Title: Macaca fascicularis Ubiquinone biosynthesis monooxygenase COQ6, mitochondrial (COQ6)

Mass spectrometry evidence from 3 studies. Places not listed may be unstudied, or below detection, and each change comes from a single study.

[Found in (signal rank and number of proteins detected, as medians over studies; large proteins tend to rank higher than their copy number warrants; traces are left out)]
cerebral cortex | rank 2600 of 5300 (1 study)
liver | rank 2800 of 4300 (1 study)
spinal cord | rank 3200 of 5200 (1 study)

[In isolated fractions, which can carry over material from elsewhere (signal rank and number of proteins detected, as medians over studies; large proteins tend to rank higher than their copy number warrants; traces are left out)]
cerebral cortex, synaptosomes | rank 1900 of 7900 (1 study)